**rplT, Large ribosomal subunit protein bL20, Bacteroides thetaiotaomicron**

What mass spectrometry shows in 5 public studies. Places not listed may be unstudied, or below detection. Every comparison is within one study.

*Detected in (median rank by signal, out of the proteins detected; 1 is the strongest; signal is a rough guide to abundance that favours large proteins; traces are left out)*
- cultured cells  #300 of 1900 (4 studies, 46 to 660)
- cultured cells (Bacteroides thetaiotaomicron with Agathobacter rectalis)  #380 of 2000 (1 study)

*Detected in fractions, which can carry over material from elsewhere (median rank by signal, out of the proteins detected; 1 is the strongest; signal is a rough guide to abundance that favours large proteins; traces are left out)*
- cultured cells, membranes  #43 of 3200 (1 study)

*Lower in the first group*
- rokA deletion in ppGpp0 background vs ppGpp0 alone [whole cells of Bacteroides thetaiotaomicron VPI-5482]: 2-fold (n=6)